# mccB Methylcrotonyl-CoA carboxylase biotin-containing subunit beta, Pseudomonas putida

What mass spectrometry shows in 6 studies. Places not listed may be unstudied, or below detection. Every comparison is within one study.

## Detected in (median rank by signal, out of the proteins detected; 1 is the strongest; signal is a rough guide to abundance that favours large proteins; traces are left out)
- cultured cells — rank 710 of 2400 (6 studies, 430 to 1000)

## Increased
- rhamnolipid-producing Pseudomonas putida JAG1 (KT2440 derivative) cells grown in M9 mineral medium; acetate vs glucose as sole carbon source: 1.6-fold (n=5)

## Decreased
- engineered Pseudomonas putida KT2440 strain grown in M9 minimal medium; L-malate added to D-alanine vs D-alanine alone: 1.8-fold (n=3)
- Pseudomonas putida KT2440 cells; 0.5 uM PQQ vs DMSO, start-phase culture: 2.6-fold (n=4)
- Pseudomonas putida KT2440 cells; 50 uM PQQ vs DMSO, start-phase culture: 2.7-fold (n=4)